== MGAL_10B093700 Splicing factor, proline- and glutamine-rich, Mytilus galloprovincialis ==

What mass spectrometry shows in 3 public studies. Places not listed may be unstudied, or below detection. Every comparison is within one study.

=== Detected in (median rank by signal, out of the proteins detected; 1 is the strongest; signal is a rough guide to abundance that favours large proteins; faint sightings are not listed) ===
  hemocytes	no. 570 of 1100 (1 study)
  gill	no. 1100 of 3600 (1 study)
  oocytes	no. 1600 of 2700 (1 study)